Title: Nitrososphaera viennensis Putative hydroxymethylglutaryl-CoA synthase (hcs)

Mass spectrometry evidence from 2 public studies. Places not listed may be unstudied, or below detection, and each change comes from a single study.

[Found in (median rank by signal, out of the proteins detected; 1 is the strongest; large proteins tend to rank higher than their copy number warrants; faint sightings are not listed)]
cultured cells [#380 of 1100 (2 studies, 330 to 440)]

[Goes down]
0.1 mM vs 2 mM inorganic carbon, with catalase, in Nitrososphaera viennensis strain EN76 cultures: 4.3-fold (n=9)
0 mM vs 0.25 mM inorganic carbon, with pyruvate, in Nitrososphaera viennensis strain EN76 cultures: 6.9-fold (n=5)
0.1 mM vs 0.25 mM inorganic carbon, with pyruvate, in Nitrososphaera viennensis strain EN76 cultures: 4.2-fold (n=5)